cigR, Integral membrane protein, Pseudomonas putida [Q88JX1]

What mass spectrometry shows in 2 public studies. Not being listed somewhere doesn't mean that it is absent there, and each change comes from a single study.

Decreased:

- L-malate added to D-alanine vs D-alanine alone — engineered Pseudomonas putida KT2440 strain grown in M9 minimal medium — quantified only in alanine (n=3)
- 0.5 uM PQQ vs DMSO, start-phase culture — Pseudomonas putida KT2440 cells — 1.7× (n=4)
- 50 uM PQQ vs DMSO, start-phase culture — Pseudomonas putida KT2440 cells — 2.9× (n=4)